fpvA Outer membrane ferripyoverdine receptor FpvA, TonB-dependent in Pseudomonas putida

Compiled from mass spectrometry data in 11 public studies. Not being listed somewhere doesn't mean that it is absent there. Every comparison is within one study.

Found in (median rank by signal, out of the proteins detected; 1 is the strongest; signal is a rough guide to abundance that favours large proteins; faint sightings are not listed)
- cultured cells; #420 of 2100 (8 studies, middle half 370 to 480)

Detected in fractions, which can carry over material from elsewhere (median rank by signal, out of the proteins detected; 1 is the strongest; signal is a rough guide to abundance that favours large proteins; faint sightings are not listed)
- cultured cells, membranes; #3 of 2400 (1 study)

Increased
- acetate vs glucose as carbon source — Pseudomonas putida KT2440 wild-type strain cultures — 4.2x (n=3)
- evolved strain LSM1 vs parental strain JE3692, both in glucose minimal medium — cells of engineered Pseudomonas putida KT2440 strains — 110x (n=4)
- evolved strain LSM1 vs parental strain JE3692, both in high sugar mixture medium — cells of engineered Pseudomonas putida KT2440 strains — 3.9x (n=4)
- 24 h vs 8 h in tubes — Pseudomonas putida KT2440 engineered strain 2595 — quantified only in tube 24 h (n=3)
- 48 h vs 8 h in tubes — Pseudomonas putida KT2440 engineered strain 2595 — quantified only in tube 48 h (n=3)
- CRISPRi PP_0368/PP_0528 array vs control strain — Pseudomonas putida KT2440 cultures carrying CRISPRi gRNA arrays — 37x (n=3)
- CRISPRi PP_0368/PP_0812/PP_1769 array vs control strain — Pseudomonas putida KT2440 cultures carrying CRISPRi gRNA arrays — 31x (n=3)
- CRISPRi PP_0368+PP_0437 vs control strain — Pseudomonas putida KT2440 CRISPRi strains engineered for isoprenol production — 4x (n=3)
- CRISPRi PP_0368+PP_0751+PP_0812+PP_0815 vs control strain — Pseudomonas putida KT2440 CRISPRi strains engineered for isoprenol production — 6.1x (n=3)
- CRISPRi PP_0368+PP_0751+PP_0812 vs control strain — Pseudomonas putida KT2440 CRISPRi strains engineered for isoprenol production — 5.3x (n=3)
- CRISPRi PP_0368+PP_0751+PP_0813 vs control strain — Pseudomonas putida KT2440 CRISPRi strains engineered for isoprenol production — 5.3x (n=3); this study has 13 more such comparisons
- acetate vs glucose as sole carbon source — rhamnolipid-producing Pseudomonas putida JAG1 (KT2440 derivative) cells grown in M9 mineral medium — 2.4x (n=5)
- acetate-evolved clone vs parental strain, both grown in 100 mM acetate — genome-reduced Pseudomonas putida KT2440 SEM1.4 cells grown on acetate minimal medium — 2.8x (n=4)
- gacA E197K and fabB L77P double mutant vs parental strain, both grown in 100 mM acetate — genome-reduced Pseudomonas putida KT2440 SEM1.4 cells grown on acetate minimal medium — 2.9x (n=4)

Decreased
- 2-aminoethylphosphonate as sole phosphorus source vs low phosphate — membrane-enriched fraction of cultured Pseudomonas putida BIRD-1 ΔaepXVW mutant cells — 77x (n=3)
- isoprenol vs no isoprenol — Pseudomonas putida KT2440 strain HGL0640 cultured in M9 glucose medium — quantified only in 0640 no isoprenol (n=3)
- 1 g/L isoprenol vs glucose — Pseudomonas putida KT2440 wild-type cells carrying plasmid pTE518 — 2.6x (n=2)
- 2 g/L isoprenol vs glucose — Pseudomonas putida KT2440 wild-type cells carrying plasmid pTE518 — 4.1x (n=2)
- CRISPRi PP_0751+PP_4192 vs control strain — Pseudomonas putida KT2440 CRISPRi strains engineered for isoprenol production — 9.1x (n=3)
- 30 mM NaF vs no NaF in PP_3125 deletion — Pseudomonas putida KT2440 cells in early exponential growth — 1.9x (n=3)
- 50 uM PQQ vs DMSO, start-phase culture — Pseudomonas putida KT2440 cells — 2.2x (n=4)

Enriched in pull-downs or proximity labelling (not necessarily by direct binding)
- PQQ2 probe vs native PQQ — Pseudomonas putida KT2440 cells labeled in situ and enriched on streptavidin — 8.1x (n=4)
- PQQ4 probe vs native PQQ — Pseudomonas putida KT2440 cells labeled in situ and enriched on streptavidin — 3.2x (n=4)